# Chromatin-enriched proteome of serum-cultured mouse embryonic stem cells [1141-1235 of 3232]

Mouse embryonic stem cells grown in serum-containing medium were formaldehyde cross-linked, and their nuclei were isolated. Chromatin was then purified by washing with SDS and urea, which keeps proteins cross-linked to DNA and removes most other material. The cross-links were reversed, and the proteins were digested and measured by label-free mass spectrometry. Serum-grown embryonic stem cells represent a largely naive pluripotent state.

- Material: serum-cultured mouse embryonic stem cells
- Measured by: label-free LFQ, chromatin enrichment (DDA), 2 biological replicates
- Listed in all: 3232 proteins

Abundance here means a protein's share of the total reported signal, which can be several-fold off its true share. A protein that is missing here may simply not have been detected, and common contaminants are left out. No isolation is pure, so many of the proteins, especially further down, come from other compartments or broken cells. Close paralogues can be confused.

{"Rank": 1141, "Symbol": "Cdk13", "Protein name": "Cyclin-dependent kinase 13", "Share (ppm)": 89, "Usual location": "nucleus"}
{"Rank": 1142, "Symbol": "Znf518b", "Protein name": "Zinc finger protein 518B", "Share (ppm)": 88, "Usual location": "nucleus"}
{"Rank": 1143, "Symbol": "Ube2v1", "Protein name": "Ubiquitin-conjugating enzyme E2 variant 1", "Share (ppm)": 88, "Usual location": "nucleus"}
{"Rank": 1144, "Symbol": "Cd2bp2", "Protein name": "CD2 antigen cytoplasmic tail-binding protein 2", "Share (ppm)": 88, "Usual location": "cytoplasm and nucleus"}
{"Rank": 1145, "Symbol": "Galk1", "Protein name": "Galactokinase", "Share (ppm)": 88, "Usual location": ""}
{"Rank": 1146, "Symbol": "Hmgn5", "Protein name": "High mobility group nucleosome-binding domain-containing protein 5", "Share (ppm)": 88, "Usual location": "nucleus"}
{"Rank": 1147, "Symbol": "Hexim1", "Protein name": "Protein HEXIM1", "Share (ppm)": 88, "Usual location": "nucleus and cytoplasm"}
{"Rank": 1148, "Symbol": "Kdm4c", "Protein name": "Lysine-specific demethylase 4C", "Share (ppm)": 88, "Usual location": "nucleus"}
{"Rank": 1149, "Symbol": "Tma16", "Protein name": "Translation machinery-associated protein 16", "Share (ppm)": 88, "Usual location": "nucleus"}
{"Rank": 1150, "Symbol": "Slu7", "Protein name": "Pre-mRNA-splicing factor SLU7", "Share (ppm)": 87, "Usual location": "nucleus and cytoplasm"}
{"Rank": 1151, "Symbol": "Pafah1b1", "Protein name": "Platelet-activating factor acetylhydrolase IB subunit beta", "Share (ppm)": 87, "Usual location": "cytoplasm and cytoskeleton"}
{"Rank": 1152, "Symbol": "Cmas", "Protein name": "N-acylneuraminate cytidylyltransferase", "Share (ppm)": 87, "Usual location": "nucleus"}
{"Rank": 1153, "Symbol": "Otub1", "Protein name": "Ubiquitin thioesterase OTUB1", "Share (ppm)": 87, "Usual location": "cytoplasm"}
{"Rank": 1154, "Symbol": "Eif1a", "Protein name": "Eukaryotic translation initiation factor 1A", "Share (ppm)": 87, "Usual location": "cytoplasm"}
{"Rank": 1155, "Symbol": "Ncor2", "Protein name": "Nuclear receptor corepressor 2", "Share (ppm)": 87, "Usual location": "nucleus"}
{"Rank": 1156, "Symbol": "Hdlbp", "Protein name": "Vigilin", "Share (ppm)": 87, "Usual location": "cytoplasm and nucleus"}
{"Rank": 1157, "Symbol": "Trmt2a", "Protein name": "tRNA (uracil-5-)-methyltransferase homolog A", "Share (ppm)": 87, "Usual location": "cytoplasm and cytosol"}
{"Rank": 1158, "Symbol": "Psmc6", "Protein name": "26S proteasome regulatory subunit 10B", "Share (ppm)": 87, "Usual location": "cytoplasm and nucleus"}
{"Rank": 1159, "Symbol": "Dhx36", "Protein name": "ATP-dependent DNA/RNA helicase DHX36", "Share (ppm)": 87, "Usual location": "nucleus and cytoplasm"}
{"Rank": 1160, "Symbol": "Gpatch8", "Protein name": "G patch domain-containing protein 8", "Share (ppm)": 87, "Usual location": ""}
{"Rank": 1161, "Symbol": "Ddx20", "Protein name": "Probable ATP-dependent RNA helicase DDX20", "Share (ppm)": 86, "Usual location": "cytoplasm and nucleus"}
{"Rank": 1162, "Symbol": "Kpna3", "Protein name": "Importin subunit alpha-4", "Share (ppm)": 86, "Usual location": "cytoplasm and nucleus"}
{"Rank": 1163, "Symbol": "Rpl32", "Protein name": "Large ribosomal subunit protein eL32", "Share (ppm)": 86, "Usual location": "cytoplasm"}
{"Rank": 1164, "Symbol": "Cdca7", "Protein name": "Cell division cycle-associated protein 7", "Share (ppm)": 86, "Usual location": "nucleus and cytoplasm"}
{"Rank": 1165, "Symbol": "Nr0b1", "Protein name": "Nuclear receptor subfamily 0 group B member 1", "Share (ppm)": 86, "Usual location": "nucleus and cytoplasm"}
{"Rank": 1166, "Symbol": "Gtf3c4", "Protein name": "General transcription factor 3C polypeptide 4", "Share (ppm)": 86, "Usual location": "nucleus"}
{"Rank": 1167, "Symbol": "Pdia3", "Protein name": "Protein disulfide-isomerase A3", "Share (ppm)": 85, "Usual location": "endoplasmic reticulum and melanosome"}
{"Rank": 1168, "Symbol": "Taf15", "Protein name": "TAF15 RNA polymerase II, TATA box binding protein (TBP)-associated factor", "Share (ppm)": 85, "Usual location": ""}
{"Rank": 1169, "Symbol": "Elac2", "Protein name": "Zinc phosphodiesterase ELAC protein 2", "Share (ppm)": 85, "Usual location": "mitochondrion and nucleus"}
{"Rank": 1170, "Symbol": "Akap8l", "Protein name": "A-kinase anchor protein 8-like", "Share (ppm)": 85, "Usual location": "nucleus and pml body"}
{"Rank": 1171, "Symbol": "Patz1", "Protein name": "POZ (BTB) and AT hook-containing zinc finger 1", "Share (ppm)": 85, "Usual location": "nucleus"}
{"Rank": 1172, "Symbol": "Npepps", "Protein name": "Puromycin-sensitive aminopeptidase", "Share (ppm)": 85, "Usual location": "cytoplasm and cytosol"}
{"Rank": 1173, "Symbol": "Ints10", "Protein name": "Integrator complex subunit 10", "Share (ppm)": 85, "Usual location": "nucleus"}
{"Rank": 1174, "Symbol": "Riox2", "Protein name": "Ribosomal oxygenase 2", "Share (ppm)": 85, "Usual location": "nucleus and nucleolus"}
{"Rank": 1175, "Symbol": "Tma7", "Protein name": "Translation machinery-associated protein 7", "Share (ppm)": 85, "Usual location": ""}
{"Rank": 1176, "Symbol": "Kdm2a", "Protein name": "Lysine-specific demethylase 2A", "Share (ppm)": 85, "Usual location": "nucleus and nucleoplasm"}
{"Rank": 1177, "Symbol": "Ube2n", "Protein name": "Ubiquitin-conjugating enzyme E2 N", "Share (ppm)": 84, "Usual location": "nucleus and cytoplasm"}
{"Rank": 1178, "Symbol": "Rpl22", "Protein name": "Large ribosomal subunit protein eL22", "Share (ppm)": 84, "Usual location": "cytoplasm"}
{"Rank": 1179, "Symbol": "Ccdc86", "Protein name": "Coiled-coil domain-containing protein 86", "Share (ppm)": 84, "Usual location": "nucleus and chromosome"}
{"Rank": 1180, "Symbol": "Afdn", "Protein name": "Afadin", "Share (ppm)": 84, "Usual location": "cell junction and adherens junction"}
{"Rank": 1181, "Symbol": "Rps25", "Protein name": "Small ribosomal subunit protein eS25", "Share (ppm)": 84, "Usual location": "cytoplasm"}
{"Rank": 1182, "Symbol": "Kmt2d", "Protein name": "Histone-lysine N-methyltransferase 2D", "Share (ppm)": 84, "Usual location": "nucleus"}
{"Rank": 1183, "Symbol": "Tent4b", "Protein name": "Terminal nucleotidyltransferase 4B", "Share (ppm)": 84, "Usual location": "nucleus and nucleolus"}
{"Rank": 1184, "Symbol": "Ndc1", "Protein name": "Nucleoporin NDC1", "Share (ppm)": 84, "Usual location": "nucleus and nuclear pore complex"}
{"Rank": 1185, "Symbol": "Leo1", "Protein name": "RNA polymerase-associated protein LEO1", "Share (ppm)": 83, "Usual location": "nucleus"}
{"Rank": 1186, "Symbol": "Adprh", "Protein name": "ADP-ribosylhydrolase ARH1", "Share (ppm)": 83, "Usual location": ""}
{"Rank": 1187, "Symbol": "Wrnip1", "Protein name": "ATPase WRNIP1", "Share (ppm)": 83, "Usual location": "nucleus and cytoplasm"}
{"Rank": 1188, "Symbol": "Vapa", "Protein name": "Vesicle-associated membrane protein-associated protein A", "Share (ppm)": 83, "Usual location": "endoplasmic reticulum and cell membrane"}
{"Rank": 1189, "Symbol": "Pola2", "Protein name": "DNA polymerase alpha subunit B", "Share (ppm)": 82, "Usual location": "nucleus"}
{"Rank": 1190, "Symbol": "Dnajb1", "Protein name": "DnaJ homolog subfamily B member 1", "Share (ppm)": 82, "Usual location": "cytoplasm and nucleus"}
{"Rank": 1191, "Symbol": "Ythdc1", "Protein name": "YTH domain-containing protein 1", "Share (ppm)": 81, "Usual location": "nucleus"}
{"Rank": 1192, "Symbol": "Pdcd6ip", "Protein name": "Programmed cell death 6-interacting protein", "Share (ppm)": 81, "Usual location": "cytoplasm and cytosol"}
{"Rank": 1193, "Symbol": "Fnbp4", "Protein name": "Formin-binding protein 4", "Share (ppm)": 81, "Usual location": ""}
{"Rank": 1194, "Symbol": "Irf2bp1", "Protein name": "Interferon regulatory factor 2-binding protein 1", "Share (ppm)": 81, "Usual location": "nucleus"}
{"Rank": 1195, "Symbol": "Exosc2", "Protein name": "Exosome complex component RRP4", "Share (ppm)": 81, "Usual location": "cytoplasm and nucleus"}
{"Rank": 1196, "Symbol": "Ice1", "Protein name": "Little elongation complex subunit 1", "Share (ppm)": 81, "Usual location": "nucleus and cajal body"}
{"Rank": 1197, "Symbol": "Psat1", "Protein name": "Phosphoserine aminotransferase", "Share (ppm)": 81, "Usual location": ""}
{"Rank": 1198, "Symbol": "Nub1", "Protein name": "NEDD8 ultimate buster 1", "Share (ppm)": 81, "Usual location": "nucleus"}
{"Rank": 1199, "Symbol": "Htatsf1", "Protein name": "17S U2 SnRNP complex component HTATSF1", "Share (ppm)": 81, "Usual location": "nucleus and chromosome"}
{"Rank": 1200, "Symbol": "Ccnt1", "Protein name": "Cyclin-T1", "Share (ppm)": 81, "Usual location": "nucleus"}
{"Rank": 1201, "Symbol": "2310022A10Rik", "Protein name": "Uncharacterized protein C19orf47 homolog", "Share (ppm)": 80, "Usual location": ""}
{"Rank": 1202, "Symbol": "Nfrkb", "Protein name": "Nuclear factor related to kappa-B-binding protein", "Share (ppm)": 80, "Usual location": "nucleus"}
{"Rank": 1203, "Symbol": "Tlk2", "Protein name": "Serine/threonine-protein kinase tousled-like 2", "Share (ppm)": 80, "Usual location": "nucleus and nucleoplasm"}
{"Rank": 1204, "Symbol": "Farsb", "Protein name": "Phenylalanine--tRNA ligase beta subunit", "Share (ppm)": 80, "Usual location": "cytoplasm"}
{"Rank": 1205, "Symbol": "Grb2", "Protein name": "Growth factor receptor-bound protein 2", "Share (ppm)": 80, "Usual location": "nucleus and cytoplasm"}
{"Rank": 1206, "Symbol": "Rbm4", "Protein name": "RNA-binding protein 4", "Share (ppm)": 80, "Usual location": "nucleus and nucleolus"}
{"Rank": 1207, "Symbol": "Rpl7", "Protein name": "Large ribosomal subunit protein uL30", "Share (ppm)": 80, "Usual location": "cytoplasm"}
{"Rank": 1208, "Symbol": "Pus1", "Protein name": "Pseudouridylate synthase 1 homolog", "Share (ppm)": 80, "Usual location": "nucleus and cytoplasm"}
{"Rank": 1209, "Symbol": "Scaf4", "Protein name": "SR-related and CTD-associated factor 4", "Share (ppm)": 79, "Usual location": "nucleus"}
{"Rank": 1210, "Symbol": "Fxr1", "Protein name": "RNA-binding protein FXR1", "Share (ppm)": 79, "Usual location": "cytoplasm and cytoplasmic ribonucleoprotein granule"}
{"Rank": 1211, "Symbol": "Ubn2", "Protein name": "Ubinuclein-2", "Share (ppm)": 79, "Usual location": ""}
{"Rank": 1212, "Symbol": "Ssu72", "Protein name": "RNA polymerase II subunit A C-terminal domain phosphatase SSU72", "Share (ppm)": 79, "Usual location": "nucleus and cytoplasm"}
{"Rank": 1213, "Symbol": "Rtf2", "Protein name": "Replication termination factor 2", "Share (ppm)": 79, "Usual location": "chromosome"}
{"Rank": 1214, "Symbol": "Qser1", "Protein name": "Glutamine and serine-rich protein 1", "Share (ppm)": 78, "Usual location": "chromosome"}
{"Rank": 1215, "Symbol": "Rai14", "Protein name": "Ankycorbin", "Share (ppm)": 78, "Usual location": "cytoplasm and cytoskeleton"}
{"Rank": 1216, "Symbol": "Chek2", "Protein name": "Serine/threonine-protein kinase Chk2", "Share (ppm)": 78, "Usual location": "nucleus and pml body"}
{"Rank": 1217, "Symbol": "Rpl24", "Protein name": "Large ribosomal subunit protein eL24", "Share (ppm)": 78, "Usual location": "cytoplasm"}
{"Rank": 1218, "Symbol": "Setx", "Protein name": "Probable helicase senataxin", "Share (ppm)": 78, "Usual location": "nucleus and nucleoplasm"}
{"Rank": 1219, "Symbol": "Gpx4", "Protein name": "Phospholipid hydroperoxide glutathione peroxidase GPX4", "Share (ppm)": 78, "Usual location": "mitochondrion and cytoplasm"}
{"Rank": 1220, "Symbol": "Cenpc", "Protein name": "Centromere protein C", "Share (ppm)": 78, "Usual location": "nucleus and chromosome"}
{"Rank": 1221, "Symbol": "Rbx1", "Protein name": "E3 ubiquitin-protein ligase RBX1", "Share (ppm)": 78, "Usual location": "cytoplasm and nucleus"}
{"Rank": 1222, "Symbol": "Ipo4", "Protein name": "Importin-4", "Share (ppm)": 77, "Usual location": "cytoplasm and nucleus"}
{"Rank": 1223, "Symbol": "Cwf19l1", "Protein name": "CWF19-like protein 1", "Share (ppm)": 77, "Usual location": ""}
{"Rank": 1224, "Symbol": "Strap", "Protein name": "Serine-threonine kinase receptor-associated protein", "Share (ppm)": 77, "Usual location": "cytoplasm and nucleus"}
{"Rank": 1225, "Symbol": "Rps16", "Protein name": "Small ribosomal subunit protein uS9", "Share (ppm)": 77, "Usual location": "cytoplasm and nucleus"}
{"Rank": 1226, "Symbol": "Fcf1", "Protein name": "rRNA-processing protein FCF1 homolog", "Share (ppm)": 77, "Usual location": "nucleus and nucleolus"}
{"Rank": 1227, "Symbol": "Rpl36", "Protein name": "Large ribosomal subunit protein eL36", "Share (ppm)": 77, "Usual location": "cytoplasm and cytosol"}
{"Rank": 1228, "Symbol": "Zmym1", "Protein name": "Zinc finger, MYM domain containing 1", "Share (ppm)": 77, "Usual location": ""}
{"Rank": 1229, "Symbol": "Eif4b", "Protein name": "Eukaryotic translation initiation factor 4B", "Share (ppm)": 76, "Usual location": ""}
{"Rank": 1230, "Symbol": "Phf8", "Protein name": "Histone lysine demethylase PHF8", "Share (ppm)": 76, "Usual location": "nucleus and nucleolus"}
{"Rank": 1231, "Symbol": "Toe1", "Protein name": "Target of EGR1 protein 1", "Share (ppm)": 76, "Usual location": "nucleus and nucleolus"}
{"Rank": 1232, "Symbol": "Pias2", "Protein name": "E3 SUMO-protein ligase PIAS2", "Share (ppm)": 76, "Usual location": "nucleus and pml body"}
{"Rank": 1233, "Symbol": "Ube3a", "Protein name": "Ubiquitin-protein ligase E3A", "Share (ppm)": 76, "Usual location": "cytoplasm and nucleus"}
{"Rank": 1234, "Symbol": "Rps28", "Protein name": "Small ribosomal subunit protein eS28", "Share (ppm)": 76, "Usual location": "cytoplasm and cytosol"}
{"Rank": 1235, "Symbol": "L3mbtl2", "Protein name": "Lethal(3)malignant brain tumor-like protein 2", "Share (ppm)": 76, "Usual location": "nucleus"}